== Dmel\CG5934 GEO08385p1, Drosophila melanogaster ==

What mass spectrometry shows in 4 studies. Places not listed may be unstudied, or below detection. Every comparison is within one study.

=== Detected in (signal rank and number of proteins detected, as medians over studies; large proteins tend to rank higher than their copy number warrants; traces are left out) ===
  larva; #1700 of 5000 (1 study)
  prepupa; #2200 of 6900 (1 study)
  testis; #3100 of 5700 (1 study)

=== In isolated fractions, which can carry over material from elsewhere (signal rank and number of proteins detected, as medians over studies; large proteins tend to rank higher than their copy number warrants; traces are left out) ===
  L2-4 cells, membranes; #860 of 3900 (1 study)
  L2-4 cells, cytoplasm; #810 of 3300 (1 study)
  L2-4 cells, final pellet; #950 of 3300 (1 study)
  L2-4 cells, soluble nuclear extract; #1100 of 3800 (1 study)

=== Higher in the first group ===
  whole third instar Drosophila melanogaster larvae; heterozygous atg2 mutation vs mtDNA mutator alone: 1.8× (n=4)